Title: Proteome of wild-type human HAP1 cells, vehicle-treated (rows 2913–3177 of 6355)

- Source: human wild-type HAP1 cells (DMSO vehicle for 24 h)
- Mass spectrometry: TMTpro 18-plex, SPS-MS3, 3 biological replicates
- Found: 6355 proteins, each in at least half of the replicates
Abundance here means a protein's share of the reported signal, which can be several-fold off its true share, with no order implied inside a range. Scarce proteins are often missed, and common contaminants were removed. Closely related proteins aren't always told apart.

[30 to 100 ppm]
- ACBD3
- ACOT9
- ACSS2
- ADPGK
- AHCYL1
- AIDA
- ALG1
- ANKZF1
- ARFGEF1
- ARFGEF2
- ARHGEF7
- ARID3B
- ARL14EP
- ARL8B
- ARMC8
- ARPC1B
- ATP6V0A2
- AURKA
- B2M
- BABAM2
- BAG5
- BDH1
- BIN1
- BRK1
- BROX
- CASC3
- CASP8
- CC2D1A
- CCDC137
- CDC45
- CEP55
- CGGBP1
- CHID1
- CHMP2B
- CHP1
- CISD2
- CLASRP
- CLNS1A
- COA3
- COG2
- COMT
- COX7C
- CSTF1
- CTNNAL1
- CZIB
- DCTN4
- DDX55
- DHX40
- DIAPH3
- DLG1
- DNPEP
- DOHH
- DUS1L
- DUS2
- DYNLL1
- EEF2K
- EIF4E2
- EMC2
- EMD
- ENOPH1
- ERLIN1
- ERVK-6/ERVK-7/ERVK-9/…
- EXOC3
- EZH2
- FERMT1
- FHL2
- FIBP
- FKBP15
- FOLH1
- GAA
- GADD45GIP1
- GALK1
- GET4
- GGA1
- GMPR2
- GNA13
- GNAI2
- GNB2
- GOLGA5
- GOLM1
- GOSR1
- GPAT3
- GPR107
- GSTCD
- GTF2H1
- HAGH
- HASPIN
- HAUS6
- HDDC2
- HEBP1
- HEBP2
- HIKESHI
- HINT2
- HIRIP3
- HNRNPA1/HNRNPA1L3
- HNRNPH2
- HSF1
- IFI30
- IFT27
- IMP3
- IMP4
- ING1
- INTS7
- KIDINS220
- KIF3A
- KLF16
- LAMP1
- LAMTOR3
- LGALS3BP
- LGALSL
- LIMD1
- LIPA
- LONP2
- LRPAP1
- LSM7
- MAD2L2
- MAN2B1
- MAPKAPK3
- MAZ
- MED12
- MEPCE
- MICAL1
- MICU2
- MINPP1
- MIS18A
- MMAB
- MORF4L2
- MPHOSPH6
- MPP1
- MRPL3
- MRPL4
- MRPS12
- MRPS16
- MRPS26
- MRPS30
- MSMO1
- MVB12A
- NBAS
- NCK1
- NCOR1
- NCS1
- NCSTN
- NDUFA13
- NDUFB7
- NEDD8
- NELFE
- NENF
- NFYB
- NGLY1
- NHERF2
- NSMCE1
- NSUN6
- NUBP1
- NUDT16L1
- NUDT9
- ODR4
- OGFR
- OSBPL11
- OSGEPL1
- PACSIN3
- PAK1
- PALLD
- PAM16
- PAN2
- PDCD10
- PDXK
- PHF14
- PIP4K2C
- PLBD2
- PML
- PMS2
- PNISR
- PODXL
- POLG
- POLR2J/POLR2J3/POLR2J2
- POLR3D
- POLR3E
- PPFIA1
- PPP2R5C
- PPP4R3B
- PRKAA1
- PRODH
- PROM1
- PROSER2
- PTBP3
- PUM1
- PURA
- PYCR3
- QTRT2
- RAB11FIP1
- RAB3B
- RANBP6
- RASA1
- RAVER1
- RDH13
- REEP5
- RHOG
- RIOK1
- RNASET2
- RNF213
- RNF25
- RPS19BP1
- RPS27
- RRP36
- RTN4IP1
- SCML2
- SDHC
- SF3B5
- SHQ1
- SLC12A2
- SNAPIN
- SNTB2
- SPATS2L
- SPC24
- SPOUT1
- SPR
- SRP19
- SRSF2
- SSNA1
- SSR1
- SSU72
- STXBP3
- TAF7
- TAMM41
- TBC1D23
- TBK1
- TBL1XR1
- TCEAL4
- TFB1M
- TFCP2
- TIA1
- TIMM17A
- TIMM23
- TIMM8A
- TM9SF3
- TM9SF4
- TMEM263
- TOR1AIP2
- TRANK1
- TSEN34
- TTI2
- TUBA1B/TUBA1A/TUBA8
- UBE2E1
- UBE2V2
- UBE2Z
- UBR7
- UFM1
- UQCR10
- URI1
- USP16
- USP36
- VARS2
- VPS39
- WARS2
- WASF2
- WIPF3
- WNK2
- ZC3H4
- ZC3HAV1L
- ZCCHC3
- ZNF14/ZNF670/ZNF25/…
- ZNF24
- ZNF512B
- ZNF592
- ZNF687